# Methanococcus maripaludis CutA1 divalent ion tolerance protein Related Protein (MMP1163)

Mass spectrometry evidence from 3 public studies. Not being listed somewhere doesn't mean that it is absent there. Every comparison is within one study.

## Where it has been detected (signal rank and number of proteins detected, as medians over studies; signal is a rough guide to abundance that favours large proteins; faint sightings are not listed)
* cultured cells; #430 of 710 (2 studies, 410 to 460)

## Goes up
* syntrophic coculture of Methanococcus maripaludis and Desulfovibrio vulgaris; HR2 coculture sample 300 vs ancestral coculture: 3.8× (n=5)
* syntrophic coculture of Methanococcus maripaludis and Desulfovibrio vulgaris; HR2 coculture sample 1000 vs ancestral coculture: 6.2× (n=5)